Neurospora crassa L-type lectin-like domain-containing protein (NCU00162)

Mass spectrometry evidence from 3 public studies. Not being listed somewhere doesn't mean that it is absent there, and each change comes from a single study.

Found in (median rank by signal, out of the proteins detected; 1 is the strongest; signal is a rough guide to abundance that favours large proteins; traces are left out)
  conidia — rank 570 of 3600 (1 study)
  mycelium — rank 610 of 3600 (1 study)
  cultured cells — rank 1500 of 3200 (2 studies, 1300 to 1800)